PFN1, Profilin in Cavia porcellus

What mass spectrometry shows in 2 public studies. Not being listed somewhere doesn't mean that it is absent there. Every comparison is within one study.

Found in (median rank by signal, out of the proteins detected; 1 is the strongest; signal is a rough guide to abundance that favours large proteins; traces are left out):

• choroid	#280 of 6700 (1 study)
• sclera	#450 of 6100 (1 study)
• retina	#660 of 6600 (1 study)
• cochlea	#360 of 1300 (1 study)